EGM_04275 LanC-like protein 1 in Macaca fascicularis

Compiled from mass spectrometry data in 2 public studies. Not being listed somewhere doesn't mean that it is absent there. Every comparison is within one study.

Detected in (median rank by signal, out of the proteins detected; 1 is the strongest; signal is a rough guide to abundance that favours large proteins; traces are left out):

• spinal cord [rank 220 of 5200 (1 study)]
• cerebral cortex [rank 440 of 5300 (1 study)]
• liver [rank 1800 of 4300 (1 study)]